## Peptidyl-glycine alpha-amidating monooxygenase isoform X1 (pam) in Danio rerio

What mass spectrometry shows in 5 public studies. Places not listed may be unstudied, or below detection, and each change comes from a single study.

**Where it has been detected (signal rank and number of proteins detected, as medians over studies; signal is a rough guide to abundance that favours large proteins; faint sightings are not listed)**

  gastrointestinal tract | rank 340 of 1700 (1 study)
  telencephalon | rank 280 of 700 (1 study)
  larval trunk | rank 870 of 5700 (1 study)
  atrium | rank 3000 of 5300 (1 study)
  larva | rank 3200 of 6000 (1 study)
  ventricle | rank 3400 of 5000 (1 study)